# GPC1, Glypican-1, Homo sapiens (entries 1 to 266 of 798)

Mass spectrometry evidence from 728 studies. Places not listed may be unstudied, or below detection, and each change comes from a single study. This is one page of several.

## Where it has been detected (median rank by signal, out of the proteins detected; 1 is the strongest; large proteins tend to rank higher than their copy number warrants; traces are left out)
lung microvascular endothelial cells	#390 of 4600 (1 study)
iPSC-derived astrocytes (Homo sapiens with JC polyomavirus)	#560 of 7600 (1 study)
right atrial appendage	#490 of 3900 (1 study)
frontal lobe	#430 of 3000 (1 study)
RD cells (Homo sapiens with Enterovirus A71)	#400 of 2600 (1 study)
N/TERT-1 keratinocytes	#690 of 6900 (1 study)
VM-Cub-1 cells	#440 of 2400 (1 study)
diffuse intrinsic pontine glioma cells	#530 of 3300 (1 study)
MRC-5 cells	#710 of 5900 (1 study)
myospheres	#480 of 2500 (1 study)
NP/inner annulus fibrosus	#320 of 990 (1 study)
KYSE-270 cells	#960 of 8300 (1 study)
ERα-CALUX cells	#730 of 4700 (1 study)
nucleus pulposus	#310 of 830 (1 study)
OV231 cells	#900 of 7200 (1 study)
interventricular septum	#840 of 5400 (1 study)
pericytes (Homo sapiens with Severe acute respiratory syndrome coronavirus 2)	#910 of 6500 (1 study)
HFFF2 cells	#930 of 6700 (1 study)
3D bone model	#670 of 3300 (1 study)
mesangial cells	#990 of 6800 (1 study)
heart	#640 of 2800 (5 studies, 430 to 1200)
urine	#480 of 1500 (9 studies, middle half 440 to 690)
pericytes (Homo sapiens with Human immunodeficiency virus 1 with Severe acute respiratory syndrome coronavirus 2)	#1000 of 6500 (1 study)
dermal fibroblasts	#940 of 5700 (7 studies, 360 to 1500)
iPSC-derived astrocytes	#1000 of 6800 (4 studies, 370 to 1400)
valve interstitial cells	#1100 of 7600 (1 study)
MRC-5 cells (Homo sapiens with Simian adenovirus Y25 with Severe acute respiratory syndrome coronavirus 2)	#970 of 5900 (1 study)
pericytes	#1000 of 6500 (1 study)
cardiac organoids	#930 of 5200 (2 studies, 800 to 1100)
H460 cells	#710 of 3000 (1 study)
iPSC-derived myoblasts	#1000 of 5700 (1 study)
iPSC-derived cardioids	#920 of 4600 (1 study)
telencephalic organoids	#1000 of 5900 (1 study)
SaOS-2 cells	#1000 of 5400 (2 studies, 130 to 1900)
lateral ganglionic eminence	#390 of 770 (1 study)
cerebrospinal fluid	#440 of 970 (16 studies, middle half 410 to 490)
H4 cells	#1000 of 5100 (1 study)
medial ganglionic eminence	#400 of 760 (1 study)
myotubes	#730 of 2500 (3 studies, 540 to 1200)
follicular fluid	#460 of 980 (1 study)
left ventricle myocardium	#790 of 2700 (2 studies, 480 to 1100)
HepaRG cells	#730 of 2400 (1 study)
outer annulus fibrosus	#590 of 1500 (1 study)
SCC61 cells	#870 of 3300 (1 study)
COR-L24 cells	#1400 of 8500 (1 study)
urothelial tumor cells	#940 of 3700 (1 study)
LX-2 cells	#1300 of 7300 (2 studies, 1000 to 1600)
cardiac fibroblasts	#970 of 3900 (1 study)
A549-ACE2 cells (Homo sapiens with Severe acute respiratory syndrome-related coronavirus)	#1200 of 5700 (1 study)
U251 cells	#1100 of 5400 (3 studies, 730 to 4600)
dental pulp stem cells	#1000 of 4400 (1 study)
Hs 578T cells	#1200 of 5800 (1 study)
foreskin fibroblasts	#1100 of 4900 (2 studies, 1100 to 1200)
Tig120 fibroblasts	#940 of 3500 (1 study)
aqueous humor	#630 of 1500 (2 studies, 600 to 650)
trigeminal ganglion	#770 of 2300 (1 study)
cultured adipocytes	#1300 of 6000 (1 study)
inner annulus fibrosus	#510 of 970 (1 study)
subplate	#470 of 830 (1 study)
BJ-5ta cells	#1300 of 6400 (1 study)
skin fibroblasts	#1100 of 4300 (8 studies, middle half 760 to 1900)
iPSC-derived neural cells	#1500 of 8300 (1 study)
oral squamous cell carcinoma	#1100 of 4600 (1 study)
hESC-derived organoids	#1400 of 7200 (1 study)
RT-112 cells	#850 of 2600 (1 study)
aortic valve	#1000 of 3800 (1 study)
SGBS preadipocytes	#870 of 2600 (1 study)
HBLAK cells	#840 of 2400 (1 study)
HFF-1 cells	#1200 of 4700 (4 studies, 890 to 1900)
OE33 cells	#1300 of 5500 (1 study)
NCI-H1650 cells	#1000 of 3300 (1 study)
left ventricle	#1300 of 5000 (5 studies, 1200 to 1800)
brain organoids (Homo sapiens with Oropouche virus)	#1300 of 5200 (1 study)
urothelial cells (Homo sapiens with BK polyomavirus)	#1500 of 7500 (1 study)
striatum	#520 of 840 (1 study)
Merkel cell carcinoma xenograft tumor (Homo sapiens with Mus musculus)	#1900 of 11000 (1 study)
A-498 cells	#1300 of 5300 (2 studies, 1000 to 1600)
thoracic aorta	#1500 of 6800 (1 study)
amniotic fluid	#760 of 1700 (2 studies, 630 to 890)
cortical organoids	#1300 of 4900 (4 studies, 740 to 2200)
cerebral organoids	#1400 of 5700 (8 studies, middle half 1000 to 1700)
iPSC-derived cardiomyocytes	#1300 of 4600 (6 studies, 670 to 3000)
sweat	#570 of 920 (2 studies, 540 to 590)
fibroblasts	#1600 of 6800 (5 studies, 710 to 3200)
TIG-3 cells	#1500 of 6700 (1 study)
H1944 cells	#980 of 2700 (1 study)
SQ20B cells	#1100 of 3200 (1 study)
epidermis	#940 of 2400 (2 studies, 680 to 1200)
cancer-associated fibroblasts	#1500 of 6400 (1 study)
glioblastoma cells	#1400 of 5000 (6 studies, 880 to 4800)
heart left ventricle	#1300 of 4300 (4 studies, 960 to 1900)
urothelial cells	#1700 of 7500 (1 study)
semen	#830 of 1800 (1 study)
mitral valve	#1100 of 3000 (1 study)
sperm	#1400 of 5000 (5 studies, 380 to 2800)
placenta barrier model	#1700 of 7000 (1 study)
coronary artery smooth muscle cells	#1200 of 3600 (2 studies, 860 to 1600)
choroid plexus organoids	#1600 of 6300 (1 study)
BJ fibroblasts	#1000 of 2500 (1 study)
astrocytes	#1500 of 5600 (1 study)
BT-20 cells	#1800 of 8100 (1 study)
U2OS cells	#1700 of 6500 (14 studies, middle half 890 to 2300)
HFF-1 cells (Homo sapiens with Monkeypox virus)	#1100 of 3000 (1 study)
HFFF-TERT fibroblasts	#1700 of 6900 (2 studies, 1500 to 1900)
gastric cancer cell lines	#1800 of 7500 (1 study)
ventricular zone	#1100 of 2600 (1 study)
soleus muscle	#1400 of 4700 (2 studies, 1400 to 1500)
hippocampal graft (Homo sapiens with Mus musculus)	#1800 of 7600 (1 study)
A549-ACE2 cells	#1600 of 6000 (2 studies, 1200 to 2100)
PEO1 cells	#1700 of 6300 (1 study)
IMR-32 cells	#1200 of 3200 (1 study)
SCaBER cells	#1600 of 5400 (1 study)
bile duct	#1500 of 4600 (1 study)
type 1 skeletal muscle fibers	#930 of 1900 (1 study)
SNU-387 cells	#1700 of 6300 (2 studies, 1600 to 1800)
SW480 cells	#1800 of 6900 (7 studies, 1100 to 5200)
pheochromocytoma cells	#1300 of 3600 (1 study)
carotid artery	#1000 of 2200 (1 study)
synovial fibroblasts	#1000 of 2200 (1 study)
Hs 766T cells	#1000 of 2100 (1 study)
cerebral cortex	#1700 of 5500 (5 studies, 1300 to 2700)
craniopharyngioma	#1300 of 3600 (1 study)
prefrontal cortex	#2100 of 8500 (1 study)
H1975 cells	#1200 of 3000 (1 study)
esophagus	#1700 of 5800 (3 studies, 1400 to 3500)
type 2 skeletal muscle fibers	#990 of 1900 (1 study)
OV81.2 cells	#1900 of 7200 (1 study)
granulosa cells	#1400 of 4000 (2 studies, 1200 to 1700)
proximal tubular epithelial cells	#1800 of 6400 (1 study)
SW1990 cells	#1900 of 7000 (1 study)
synovial membrane	#1900 of 7000 (1 study)
HBEC3-KT cells	#1600 of 4600 (1 study)
A549 cells (Homo sapiens with Human adenovirus C serotype 5)	#1800 of 5600 (1 study)
HPAC cells	#1800 of 6100 (1 study)
MO3.13 cells	#960 of 1700 (3 studies, 370 to 1400)
A549 cells (Homo sapiens with Simian adenovirus Y25 with Severe acute respiratory syndrome coronavirus 2)	#1900 of 6400 (1 study)
HCT-15 cells	#1800 of 5900 (2 studies, 1400 to 2200)
organotypic epidermis	#1900 of 6700 (1 study)
entorhinal cortex	#1600 of 4800 (1 study)
temporal cortex	#1600 of 4800 (2 studies, 1300 to 2000)
A549-ACE2 cells (Homo sapiens with Severe acute respiratory syndrome coronavirus 2)	#1800 of 6000 (2 studies, 1200 to 2400)
pancreatic duct-like organoids	#1600 of 4200 (1 study)
perirhinal cortex	#1700 of 4900 (1 study)
SW1710 cells	#1200 of 2500 (1 study)
neural stem cell spheroids	#1300 of 2600 (1 study)
JSQ-3 cells	#1400 of 3300 (1 study)
HFFF-TERT fibroblasts (Homo sapiens with Vaccinia virus)	#2000 of 6900 (2 studies, 1800 to 2300)
skeletal muscle fibers	#1400 of 3200 (1 study)
bronchial epithelial cells	#1800 of 5500 (1 study)
femoral artery	#1500 of 3600 (1 study)
osteoblasts	#2100 of 7100 (1 study)
1321N1 cells	#2600 of 11000 (1 study)
astrocytes (Homo sapiens with Human immunodeficiency virus 1 with Severe acute respiratory syndrome coronavirus 2)	#1900 of 5600 (1 study)
midbrain organoids	#1700 of 4400 (2 studies, 1300 to 2100)
patient-derived glioblastoma cells	#1600 of 4100 (1 study)
1BR3-hTERT cells	#2200 of 7400 (1 study)
RD cells	#2200 of 7700 (2 studies, 1900 to 2600)
left atrium	#1900 of 5300 (1 study)
substantia nigra	#1800 of 5000 (2 studies, 1700 to 1900)
hepatic stellate cells	#2000 of 6400 (1 study)
infrarenal aorta	#1200 of 2300 (1 study)
A549-hACE2 cells	#2100 of 6700 (1 study)
subcutaneous adipose tissue	#1800 of 4800 (2 studies, 1500 to 2000)
LN-229 cells	#1400 of 2900 (1 study)
muscle-tendon tissue	#1400 of 3000 (1 study)
RKO cells	#1900 of 5200 (5 studies, 1600 to 4900)
SU.86.86 cells	#2300 of 7900 (1 study)
A549 cells	#2100 of 6400 (19 studies, middle half 1600 to 3300)
SK-OV-3 cells	#1800 of 4900 (1 study)
stem cell-derived cardiomyocyte aggregates	#1700 of 4000 (1 study)
A1847 cells	#1800 of 4400 (1 study)
skin	#1600 of 3700 (7 studies, 660 to 2800)
A549-hACE2 cells (Homo sapiens with Severe acute respiratory syndrome coronavirus 2)	#2200 of 6700 (1 study)
skeletal muscle	#1600 of 3700 (6 studies, 1200 to 3300)
bile	#1200 of 2000 (2 studies, 1100 to 1300)
astrocytes (Homo sapiens with Severe acute respiratory syndrome coronavirus 2)	#2000 of 5600 (1 study)
pancreatic tumor	#2400 of 8200 (2 studies, 1300 to 3600)
IMR-90 cells	#2400 of 7500 (1 study)
temporal artery	#1800 of 4200 (1 study)
gingival fibroblasts (Homo sapiens with Human alphaherpesvirus 1)	#2000 of 5200 (1 study)
A549 cells (Homo sapiens with Severe acute respiratory syndrome coronavirus 2)	#2000 of 5500 (2 studies, 1800 to 2300)
HFFF-TERT fibroblasts (Homo sapiens with human cytomegalovirus)	#2100 of 5800 (1 study)
myocardium	#1500 of 2800 (1 study)
iPSC-derived neurons	#2300 of 6900 (5 studies, 960 to 3400)
CHLA-266 cells	#1500 of 2700 (1 study)
liver spheroids	#2200 of 5900 (1 study)
olfactory mucosa	#1600 of 3300 (1 study)
brain	#2000 of 5100 (3 studies, 1600 to 2600)
meninges	#1400 of 2400 (1 study)
1411H cells	#1300 of 2100 (1 study)
hTERT RPE-1 cells	#2400 of 7100 (3 studies, 1600 to 2700)
CHP-212 cells	#1200 of 1900 (1 study)
Ishikawa cells	#2400 of 6800 (1 study)
teratoma	#1700 of 3400 (1 study)
neural stem cells	#2600 of 8400 (2 studies, 1700 to 3600)
head and neck squamous cell carcinoma tumor	#2800 of 9200 (1 study)
white matter	#2100 of 5200 (2 studies, 2100 to 2200)
skin organoid epidermis	#2500 of 7100 (1 study)
right atrium	#2200 of 5200 (2 studies, 1900 to 2400)
tumor pericytes	#2200 of 5600 (1 study)
esophageal epithelium	#1500 of 2500 (1 study)
HSC-6 cells	#1700 of 3200 (1 study)
UPMD2 cells	#1700 of 3200 (1 study)
myoblasts	#1300 of 2000 (1 study)
SW480 and SW620 cells	#1800 of 3700 (1 study)
AsPC-1 cells	#2500 of 6700 (1 study)
premotor cortex	#1900 of 3700 (1 study)
DLD-1 cells	#2500 of 6600 (5 studies, 1600 to 3600)
medulloblastoma	#2700 of 7700 (2 studies, 1900 to 3500)
cortical plate	#1600 of 2600 (1 study)
CA1 region of hippocampus	#2300 of 5300 (1 study)
ReN-derived astrocytes	#1500 of 2300 (1 study)
right ventricle myocardium	#1600 of 2600 (1 study)
colon submucosa/wall	#1700 of 3000 (1 study)
lentoid bodies	#2900 of 8700 (1 study)
iPSC-derived cortical neurons	#2300 of 5500 (2 studies, 2100 to 2600)
SiHa cells (Homo sapiens with Human papillomavirus type 16)	#2000 of 3900 (1 study)
brown adipocytes	#1700 of 3100 (1 study)
induced neurons	#2600 of 6700 (4 studies, 890 to 4100)
retinal pigment epithelium	#2700 of 7100 (1 study)
alveolar type 2 epithelial cells	#1600 of 2600 (1 study)
glioblastoma tumor	#1800 of 3100 (1 study)
OVCAR-8 cells	#2600 of 6600 (1 study)
ARPE-19 cells	#2600 of 6600 (2 studies, 1800 to 3300)
LGG275 astrocytoma cells	#2300 of 5300 (1 study)
bronchial epithelial cells (Homo sapiens with Severe acute respiratory syndrome-related coronavirus)	#2400 of 5400 (1 study)
HCT116 cells	#2600 of 6300 (19 studies, middle half 2100 to 3000)
DKFZ-BT66 cells	#2400 of 5700 (1 study)
frontal cortex	#2000 of 3900 (4 studies, 1600 to 2300)
HGEK-16 gingival keratinocytes	#1800 of 3100 (1 study)
brainstem organoids	#1800 of 3000 (1 study)
bone marrow stromal cells	#1700 of 2800 (2 studies, 720 to 2800)
RH36 cells	#2200 of 4300 (1 study)
HFF-1 cells (Homo sapiens with Human betaherpesvirus 5)	#2400 of 5100 (1 study)
HaCaT cells	#3100 of 8400 (3 studies, 2900 to 4100)
LS174T cells	#2600 of 6000 (1 study)
bone marrow stromal stem cells	#2000 of 3700 (1 study)
SUM159PT cells	#2500 of 5500 (5 studies, 690 to 2900)
BxPC-3 cells	#1600 of 2400 (1 study)
iPSC-derived endothelial cells	#2800 of 6700 (1 study)
uterine fluid	#1700 of 2400 (1 study)
A549 cells (Homo sapiens with Influenza B virus)	#2500 of 5300 (1 study)
hippocampus	#2200 of 4200 (3 studies, 1700 to 2500)
bronchial epithelial cells (Homo sapiens with Severe acute respiratory syndrome coronavirus 2)	#2600 of 5400 (1 study)
MDA-MB-231 cells	#2700 of 6200 (7 studies, 830 to 4100)
DU145 cells	#2800 of 6200 (2 studies, 2300 to 3200)
SCC-25 cells	#2000 of 3300 (1 study)
HT-1080 cells	#2800 of 6600 (4 studies, 2400 to 3300)
SNU-423 cells	#2900 of 6600 (1 study)
dorsolateral prefrontal cortex	#1900 of 2800 (1 study)
trophectoderm stem cells	#1900 of 3000 (1 study)
olfactory bulb	#1900 of 3000 (2 studies, 1900 to 2000)
urothelial tumoroids	#2200 of 3800 (1 study)
adrenal gland	#3000 of 6900 (2 studies, 1800 to 4100)
IGROV1 cells	#2600 of 5200 (1 study)
occipital artery	#2300 of 4200 (1 study)
fibroblastic foci	#1800 of 2700 (1 study)
lung tumor	#2700 of 5800 (2 studies, 2400 to 3000)
OKF6/TERT1 cells	#2300 of 4100 (1 study)
carotid atherosclerotic plaque	#2400 of 4400 (1 study)
parietal cortex	#2200 of 3700 (1 study)
TT cells	#3300 of 8100 (1 study)
fibroblasts (Homo sapiens with Murine respirovirus)	#3100 of 7300 (1 study)
adipocytes	#2000 of 3000 (1 study)
urinary bladder	#2500 of 4600 (1 study)
pancreatic cancer cell lines	#2200 of 3500 (1 study)